## Oxylipins in venous plasma of non-pregnant adult sheep

Venous blood was drawn from non-pregnant ewes kept at low altitude, and the plasma was analysed with a targeted panel of oxylipins. Oxylipins are oxidised fatty acids formed by cyclooxygenases, lipoxygenases, cytochrome P450 enzymes and non-enzymatic oxidation. These animals are the normoxic controls for a chronic high-altitude hypoxia model.

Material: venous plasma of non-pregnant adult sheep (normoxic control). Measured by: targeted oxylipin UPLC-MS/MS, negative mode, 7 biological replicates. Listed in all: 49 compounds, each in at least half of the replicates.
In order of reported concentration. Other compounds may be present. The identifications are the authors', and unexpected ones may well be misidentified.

1. 17,18-DiHETE
2. 13-HOTrE
3. 13-HODE
4. 15,16-DiHODE
5. 15(16)-EpODE
6. 9-HODE
7. 9-KODE
8. 20-HETE
9. 14,15-DiHETE
10. 9-HOTrE
11. 19,20-DiHDPA
12. 9,10-Epoxystearic acid
13. 19(20)-EpDPE
14. 9,10-DiHOME
15. 9(10)-EpODE
16. 9,10-DiHODE
17. 12,13-DiHODE
18. 12,13-DiHOME
19. 8,9-DiHETrE
20. 11,12-DiHETrE
21. 14-HDoHE
22. 14,15-DiHETrE
23. 12(13)-EpOME
24. 17-HDoHE
25. 13-KODE
26. 5-HETE
27. 12(13)-EpODE
28. 12(13)-Ep-9-KODE
29. 9(10)-EpOME
30. 11-HETE
31. 5-HEPE
32. 8-HETE
33. 5,6-DiHETrE
34. 15-HEPE
35. 12-HETE
36. 15-HETE
37. 9-HEPE
38. 12-HEPE
39. 14(15)-EpETrE
40. 11(12)-EpETrE
41. 4-HDoHE
42. 15-deoxy-PGJ2
43. 15-keto-PGE2
44. 9-HETE	detected in 6 of 7
45. TXB2
46. 5-KETE
47. 11(12)-EpETE
48. PGE2
49. PGF2a	detected in 4 of 7

The EPA-derived diol 17,18-DiHETE tops the list, followed by linoleic and alpha-linolenic acid metabolites such as 13-HOTrE, 13-HODE and 15,16-DiHODE. Prostaglandins and thromboxane B2 sit near the bottom.